## GALNT2 – Polypeptide N-acetylgalactosaminyltransferase, Macaca mulatta [A0A1D5RIQ7]

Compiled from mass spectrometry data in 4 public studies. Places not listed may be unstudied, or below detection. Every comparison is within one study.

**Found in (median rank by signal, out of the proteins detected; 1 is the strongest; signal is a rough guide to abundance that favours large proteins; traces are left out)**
• seminal plasma	no. 370 of 1600 (1 study)
• cerebrospinal fluid	no. 430 of 750 (1 study)
• pituitary gland	no. 1900 of 7200 (1 study)
• aortic arch	no. 2000 of 4800 (1 study)
• adrenal gland	no. 2500 of 7100 (1 study)
• pancreas	no. 2300 of 5300 (1 study)
• superior temporal gyrus	no. 2500 of 6000 (1 study)
• duodenum	no. 2600 of 5900 (1 study)
• thyroid gland	no. 2800 of 5000 (1 study)
• spleen	no. 3400 of 6400 (1 study)
• carotid artery	no. 2900 of 4500 (1 study)
• liver	no. 3100 of 4900 (1 study)
• ileocecum	no. 3300 of 5300 (1 study)
• thymus	no. 3800 of 6800 (1 study)
• stomach	no. 3800 of 6600 (1 study)
• fallopian tube	no. 4000 of 6400 (1 study)
• cecum	no. 4100 of 6500 (1 study)
• lung	no. 4000 of 6200 (1 study)

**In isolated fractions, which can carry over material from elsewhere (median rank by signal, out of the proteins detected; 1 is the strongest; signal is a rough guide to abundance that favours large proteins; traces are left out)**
• amniotic fluid, depleted of abundant proteins	no. 350 of 1300 (1 study)